Danio rerio Septin 9b (septin9b) [A0A2R8Q8Y9]

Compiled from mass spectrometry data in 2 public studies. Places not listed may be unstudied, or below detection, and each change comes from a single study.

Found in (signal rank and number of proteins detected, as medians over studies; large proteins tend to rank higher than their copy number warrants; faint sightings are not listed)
• PAC2 cells [rank 1100 of 6400 (1 study)]
• sperm [rank 3300 of 4700 (1 study)]

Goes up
• day 28 (late stationary phase) vs day 4 (early exponential phase) — zebrafish PAC2 embryonic cell line cultured cells — 1.6-fold (n=3)